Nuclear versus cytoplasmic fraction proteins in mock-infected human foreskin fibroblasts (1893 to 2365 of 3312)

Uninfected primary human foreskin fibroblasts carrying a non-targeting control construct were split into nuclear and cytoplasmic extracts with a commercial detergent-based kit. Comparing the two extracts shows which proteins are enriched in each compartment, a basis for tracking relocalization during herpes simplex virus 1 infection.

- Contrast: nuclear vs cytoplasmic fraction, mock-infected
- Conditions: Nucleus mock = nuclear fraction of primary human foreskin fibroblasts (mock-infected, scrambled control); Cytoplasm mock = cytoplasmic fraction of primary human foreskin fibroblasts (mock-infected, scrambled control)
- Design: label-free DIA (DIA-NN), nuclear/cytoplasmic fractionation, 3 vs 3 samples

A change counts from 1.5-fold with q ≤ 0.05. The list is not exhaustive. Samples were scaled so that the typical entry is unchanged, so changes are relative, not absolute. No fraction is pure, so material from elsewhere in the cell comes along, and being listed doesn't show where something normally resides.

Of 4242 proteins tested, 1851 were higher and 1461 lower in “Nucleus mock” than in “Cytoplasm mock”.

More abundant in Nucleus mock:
gene name	fold change	q
SLC2A1	4.3x	0.002
MCM6	4.3x	7e-06
RANBP9	4.3x	1e-05
ATP6V1D	4.3x	3e-06
AP2A1	4.3x	3e-06
ATAD1	4.3x	1e-05
CNEP1R1	4.3x	0.0008
MYL3	4.2x	3e-05
UTP25	4.2x	4e-06
RRS1	4.2x	0.001
TM9SF4	4.2x	3e-06
MDFIC	4.2x	0.0001
GNA11	4.2x	5e-06
GOLGA2	4.2x	2e-05
EIF6	4.2x	9e-06
LENG1	4.2x	0.001
LAMTOR1	4.2x	7e-06
ALDH18A1	4.2x	7e-06
FAT1	4.2x	5e-05
WDR76	4.2x	4e-05
SNRPC	4.2x	4e-05
EPB41	4.2x	0.0002
AP2S1	4.2x	2e-06
ICAM1	4.2x	9e-05
CWC15	4.1x	3e-06
NADSYN1	4.1x	0.005
XRCC1	4.1x	0.01
ATP6V1G1	4.1x	1e-05
VAMP5	4.1x	0.0009
MYO1B	4.1x	4e-06
PRPF40A	4.1x	8e-06
ATP6AP2	4.1x	0.001
RUVBL1	4.1x	2e-06
TOMM40	4.1x	0.0001
RBM25	4.1x	3e-06
CDCP1	4.1x	0.02
DLG1	4.1x	2e-05
PIP4P1	4.1x	3e-05
BCAM	4.1x	0.0003
HMGN1	4.1x	0.03
PKP4	4.1x	6e-05
CEP120	4.1x	0.0002
APOBEC3C	4.1x	0.0006
GULP1	4x	0.0002
SRRT	4x	2e-05
FAM20B	4x	5e-06
DHRS7B	4x	8e-06
KIF22	4x	0.0003
CELF1	4x	0.0002
ARMC10	4x	1e-05
GIPC1	4x	2e-06
ORC2	4x	9e-05
STUB1	4x	3e-06
OPA3	4x	0.0007
EMD	4x	3e-06
MYO1D	4x	8e-06
DNAJA3	4x	2e-06
ACVR1	4x	0.0007
ARMC8	4x	4e-06
PPP1R8	4x	6e-05
RFTN1	4x	5e-05
ACTB/ACTG1	4x	0.0007
TMEM30A	4x	1e-05
TIMP3	4x	2e-06
PRR12	3.9x	0.0008
PALS1	3.9x	0.0003
TXNIP	3.9x	7e-05
DHX35	3.9x	0.01
RFC2	3.9x	5e-06
LRCH1	3.9x	2e-05
SUMO2	3.9x	0.0002
PPIL2	3.9x	0.0002
GTF3C1	3.9x	8e-05
CALCOCO2	3.9x	0.0004
CELF2	3.9x	0.0007
C9orf78	3.9x	0.002
ABCC4	3.9x	4e-06
SRSF4	3.8x	4e-05
SRRM1	3.8x	1e-05
GALNS	3.8x	4e-06
UBTF	3.8x	7e-06
PTBP3	3.8x	0.0001
RIGI	3.8x	0.01
ANAPC2	3.8x	1e-05
PRP4K	3.8x	2e-05
KIF23	3.8x	0.0004
GTF3C2	3.8x	0.001
SLC1A5	3.8x	5e-06
AKAP8L	3.7x	8e-05
HERC3	3.7x	0.005
ANAPC5	3.7x	2e-05
ARPC1A	3.7x	5e-06
RALBP1	3.7x	0.0002
RUVBL2	3.7x	5e-06
BCKDK	3.7x	0.0002
BACC1	3.7x	3e-05
LRCH2	3.7x	0.0001
CTNNAL1	3.7x	0.0002
MAD2L1	3.7x	9e-06
ATP11A/ATP11C/ATP11B	3.7x	0.0009
SNRNP70	3.7x	2e-05
RFC3	3.6x	4e-05
TFIP11	3.6x	2e-05
BAZ1A	3.6x	2e-05
AGPAT5	3.6x	9e-05
STOML2	3.6x	3e-06
SLC9A1	3.6x	3e-05
AMOTL2	3.6x	0.0003
CTTN	3.6x	7e-06
DDX17	3.6x	3e-06
RANBP10	3.6x	0.0002
TMOD2	3.6x	8e-05
EDIL3	3.6x	0.0001
C1GALT1C1	3.6x	0.0006
AP2B1	3.6x	2e-06
RRAS2	3.6x	6e-06
MEAF6	3.6x	0.001
PIP5K1A	3.6x	5e-05
LIN7A/LIN7C	3.6x	9e-05
SQSTM1	3.6x	5e-06
PTPRG	3.6x	0.0001
ARHGAP22	3.6x	2e-05
ARPC1B	3.5x	0.0001
NPM3	3.5x	0.0001
CIC	3.5x	8e-05
SYS1	3.5x	0.0008
CCAR1	3.5x	2e-05
DDX46	3.5x	3e-05
POLR1D	3.5x	4e-05
RACGAP1	3.5x	0.0001
ABHD16A	3.5x	0.0002
TRPV2	3.5x	2e-05
PXMP2	3.5x	0.0003
WDR82	3.5x	1e-05
HNRNPLL	3.5x	1e-05
NCOA4	3.4x	0.0008
LSM7	3.4x	0.002
MTX1	3.4x	1e-05
AP2M1	3.4x	4e-06
CWC27	3.4x	0.001
RPRD1B	3.4x	3e-05
DYNLL1	3.4x	0.0004
CBX5	3.4x	2e-05
TRIM13	3.4x	0.0008
MTARC2	3.4x	0.002
STOML1	3.4x	0.004
SLC6A6	3.4x	0.0009
CRIP2	3.4x	0.008
SDE2	3.4x	0.002
ABCD1	3.4x	1e-05
NFAT5	3.4x	0.0005
PIGG	3.4x	5e-05
TPCN1	3.4x	0.0001
PCM1	3.4x	4e-05
PHC2	3.4x	0.0002
SLC35A1	3.4x	4e-05
DYSF/MYOF	3.4x	1e-05
NPAT	3.4x	0.001
NFYC	3.4x	0.0002
GNAQ	3.3x	1e-05
POLR1C	3.3x	6e-06
POP7	3.3x	0.0001
MYO5C/MYO5A	3.3x	4e-05
JUP	3.3x	0.0006
SCRIB	3.3x	8e-06
TPM1	3.3x	0.0009
HELLS	3.3x	0.0001
AP2A2	3.3x	9e-06
POLR3A	3.3x	0.002
MTCH2	3.3x	3e-05
DYNLL2	3.3x	0.001
ZEB2	3.3x	0.0001
SLC16A1	3.3x	4e-05
NSUN5	3.3x	0.0002
ATP6V1C1	3.3x	5e-06
TMX4	3.3x	7e-05
HNRNPA1	3.3x	4e-05
KAT7	3.2x	0.003
CEBPB	3.2x	0.002
ATP6V1F	3.2x	0.003
GOLM1	3.2x	0.0003
MAP7D3	3.2x	0.004
B3GAT3	3.2x	2e-05
TPST2	3.2x	0.0001
TSPO	3.2x	0.0001
ESS2	3.2x	0.04
DCAF1	3.2x	0.0002
CPSF7	3.2x	5e-06
ATP2C1	3.2x	1e-05
ATXN1	3.2x	0.0003
GALNT1	3.2x	5e-05
STEAP3	3.2x	0.0002
SIPA1L3	3.2x	4e-05
ACTR2	3.2x	2e-05
UST	3.2x	0.004
SORBS3	3.1x	6e-06
CSNK1D	3.1x	0.0006
OPLAH	3.1x	1e-05
PCDH18	3.1x	0.004
PACSIN3	3.1x	2e-05
SPTBN1	3.1x	2e-05
SMN1	3.1x	3e-05
CTNNBL1	3.1x	2e-05
RFC4	3.1x	1e-05
ACTR3	3.1x	7e-06
CHPF2	3.1x	2e-05
SNRPA	3.1x	0.0001
BRD9	3.1x	0.01
HGSNAT	3.1x	2e-05
MCU	3.1x	3e-05
CBX3	3.1x	0.0007
EPN2	3.1x	0.0006
SOAT1	3.1x	0.0001
SLC1A4	3.1x	6e-05
GALNT7	3.1x	6e-05
SLC8B1	3x	0.001
MECP2	3x	1e-05
SLC4A1AP	3x	2e-05
ARPC4	3x	4e-05
SLC16A2	3x	0.0002
CYLD	3x	0.0005
B4GALT7	3x	0.0003
CC2D1A	3x	9e-05
HK1	3x	0.0002
EVA1A	3x	0.0003
SUPT4H1	3x	0.0001
KIN	3x	0.0002
PSMC5	3x	3e-05
SNIP1	3x	0.01
CAPZA1	3x	2e-05
TOMM20	3x	0.0001
ARPC5	3x	9e-06
CXXC1	3x	0.008
TAX1BP1	2.9x	0.001
CLCN6	2.9x	0.0002
CHPF	2.9x	0.0002

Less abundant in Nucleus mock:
gene	fold change	q
EIF2A	3.7x	1e-05
CSK	3.7x	4e-05
RND3	3.7x	8e-06
DNAJC2	3.7x	0.0006
GTPBP1	3.7x	0.0001
TRIM25	3.7x	0.0001
MRPL34	3.7x	0.009
JUN	3.7x	0.0002
ACSL4	3.7x	0.0003
PRXL2C	3.7x	0.002
SPG21	3.7x	0.0009
UFD1	3.7x	0.0005
AGL	3.7x	0.04
HSPA14	3.7x	8e-05
PLS3	3.7x	7e-06
RAB7A	3.7x	0.0001
DNAJB11	3.6x	0.0002
CLPTM1	3.6x	0.0003
SEPTIN6/SEPTIN11	3.6x	0.0002
SRSF11	3.6x	1e-05
RHEB	3.6x	0.001
HSD17B12	3.6x	3e-05
ITGAV	3.6x	0.0001
PFKM	3.6x	0.0002
HSPB6	3.6x	0.009
RAB1A	3.6x	0.0007
EIF3J	3.6x	3e-05
RIC8A	3.6x	0.0003
SEC61G	3.6x	0.003
ILK	3.6x	0.0002
LANCL1	3.6x	0.001
ARL8A/ARL8B	3.6x	2e-05
DYNC1H1	3.6x	9e-05
CAMK2D	3.6x	5e-05
RAB14	3.6x	9e-05
PEX11B	3.6x	0.002
AIMP2	3.6x	0.001
MTHFD2	3.6x	8e-05
HMGB2	3.6x	0.0009
SCCPDH	3.6x	7e-06
TLN1	3.6x	1e-05
DYNLRB1	3.6x	0.0003
TCP1	3.6x	1e-05
UBE2J1	3.6x	0.005
NTPCR	3.5x	3e-05
ACSL3	3.5x	0.0002
WDR77	3.5x	6e-05
AP3B1	3.5x	0.0003
DCTN2	3.5x	3e-05
SWAP70	3.5x	0.0009
TBCK	3.5x	0.0007
LYPLA2	3.5x	0.0003
ATP5PD	3.5x	0.0007
FLNB	3.5x	3e-05
GPX1	3.5x	2e-05
PLCD1	3.5x	0.0003
RAB2A	3.5x	4e-05
LSM12	3.5x	0.0004
PDHB	3.5x	0.001
RAP1B/RAP1A	3.5x	1e-05
GOPC	3.5x	2e-05
TPP1	3.5x	2e-05
SDHB	3.4x	5e-05
ITGA2	3.4x	0.0001
TNKS1BP1	3.4x	2e-05
RPSA	3.4x	1e-05
LRRC15	3.4x	7e-05
RAB3A	3.4x	4e-05
ECI2	3.4x	0.0001
USP9X	3.4x	5e-05
PTRH2	3.4x	0.002
DPM1	3.4x	6e-05
STAT2	3.4x	2e-05
CCT8	3.4x	4e-05
ARF4	3.4x	0.0009
CCT7	3.4x	9e-06
PYGL	3.4x	0.0009
CRKL	3.4x	0.0006
VPS4A	3.4x	4e-05
OSBP	3.4x	2e-05
LCP1/PLS3	3.4x	0.0001
HMGA2	3.3x	0.0006
ERGIC1	3.3x	0.0002
LNPK	3.3x	0.0001
MPZL1	3.3x	0.0002
STRN	3.3x	2e-05
DNAJC7	3.3x	0.0001
DCTN3	3.3x	0.0005
PXN	3.3x	0.003
NUCKS1	3.3x	0.003
NECAP2	3.3x	1e-05
MON2	3.3x	0.002
VKORC1L1	3.3x	0.02
NCAPG	3.3x	0.0007
IPO5	3.3x	1e-05
KLC1	3.3x	1e-05
NIPSNAP1	3.3x	0.0006
PNPT1	3.3x	0.001
LMF2	3.3x	0.001
VPS13C	3.3x	0.0001
TGOLN2	3.3x	0.003
PIGU	3.3x	0.01
NELFB	3.3x	0.003
AP3D1	3.3x	0.0007
SLC38A7	3.3x	8e-05
CYB5R3	3.3x	5e-05
ECE1	3.3x	4e-05
NBAS	3.2x	0.0003
ACTR1B/ACTR1A	3.2x	7e-06
PANX1	3.2x	0.002
CFDP1	3.2x	0.02
EIF4G3	3.2x	0.004
DCTN1	3.2x	0.0003
ESYT1	3.2x	5e-05
SCPEP1	3.2x	0.001
WASH6P	3.2x	0.03
POGLUT3	3.2x	0.0008
CCT6A	3.2x	1e-05
OPTN	3.2x	7e-05
PDCD6IP	3.2x	0.0003
LANCL2	3.2x	0.005
SERPINE1	3.2x	4e-05
RAB32	3.2x	3e-05
LRRFIP1	3.2x	0.004
STRN3	3.2x	0.0009
CCT3	3.2x	4e-05
CNOT1	3.2x	3e-05
VASN	3.2x	0.0002
GM2A	3.2x	0.001
ATP5MF	3.1x	0.004
MRPL41	3.1x	0.002
P3H3	3.1x	0.0003
RPS29	3.1x	0.003
RPLP0	3.1x	3e-05
PPP3CA	3.1x	9e-06
YWHAH	3.1x	4e-05
CDK5	3.1x	0.0004
ARHGEF7	3.1x	0.0006
ELOC	3.1x	0.002
SEL1L	3.1x	0.006
DNAJC8	3.1x	0.0007
TPRG1L	3.1x	0.001
RALGAPA1	3.1x	0.001
G3BP1	3.1x	9e-06
RHOG	3.1x	0.0006
SEC22B	3.1x	9e-05
HLA-C	3.1x	0.004
SEC61A1	3.1x	1e-05
DARS1	3.1x	6e-05
PRKAR1A	3.1x	9e-05
ATP5F1C	3.1x	0.005
ASCC2	3.1x	9e-05
PI4K2A	3.1x	0.0003
MRPL17	3.1x	0.002
RABGAP1	3.1x	0.0007
DDX19A/DDX19B	3.1x	0.0002
DYNC1LI2	3.1x	0.0004
SLIRP	3x	0.002
MRPS27	3x	0.0005
LIMS1	3x	0.01
COPE	3x	7e-05
TSPAN3	3x	0.0002
TIMM44	3x	0.0002
MRPL39	3x	0.001
ATXN10	3x	0.0002
SEC24B	3x	0.0001
SPNS1	3x	0.04
MAP1B	3x	0.002
ECHDC1	3x	0.0004
TAOK3	3x	0.03
MVD	3x	1e-05
ENG	3x	0.0004
SPTLC1	3x	0.002
SUB1	3x	0.007
ELOB	3x	0.0003
PMPCA	3x	0.002
ELN	2.9x	0.002
ERP44	2.9x	6e-05
LETM1	2.9x	0.005
SUCLA2	2.9x	0.01
AGFG1	2.9x	0.0002
KIF5B	2.9x	0.0001
EIF1B/EIF1	2.9x	0.004
CRBN	2.9x	0.0009
MRC2	2.9x	0.0003
SEC63	2.9x	0.001
IQGAP1	2.9x	8e-05
OXCT1	2.9x	9e-05
YTHDF3	2.9x	0.0001
CNP	2.9x	3e-05
AK5	2.9x	0.0001
CDIPT	2.9x	0.0005
YIPF4	2.9x	0.001
RAB5C	2.9x	0.0007
SPAG9	2.9x	0.003
ARIH1	2.9x	0.0001
PIGK	2.9x	0.009
ARHGEF2	2.9x	0.0003
YTHDF2	2.9x	0.0002
P4HA2	2.9x	8e-05
MRPL19	2.9x	0.002
MCRIP1	2.8x	0.004
MRPL49	2.8x	0.005
MRPS34	2.8x	0.002
DRG2	2.8x	0.0003
GIGYF2	2.8x	0.0003
Q6ZSR9	2.8x	0.0002
TMEM109	2.8x	0.0004
LDLR	2.8x	0.006
HMGA1	2.8x	0.009
RPS6KA3	2.8x	1e-05
STK11IP	2.8x	0.0008
LRPPRC	2.8x	0.0008
SSB	2.8x	0.0005
MRPL21	2.8x	0.0001
ANTXR1	2.8x	0.008
PHAX	2.8x	0.003
EPRS1	2.8x	8e-05
YIPF3	2.8x	0.003
IGBP1	2.8x	0.0002
RAB5B	2.8x	0.001
SIGMAR1	2.8x	0.0006
RARS1	2.8x	9e-05
NCLN	2.8x	6e-05
RANBP1	2.8x	0.02
PHLDB1	2.8x	0.02
LAMB2	2.8x	0.0007
HLA-A	2.8x	0.0003
CDC42	2.8x	0.0003
ARF5	2.8x	0.001
NR2F2	2.8x	0.0009
SEC24D	2.8x	8e-05
DAP3	2.7x	0.008
AIMP1	2.7x	1e-05
TMF1	2.7x	0.02
AAK1	2.7x	1e-05
CYB5B	2.7x	0.002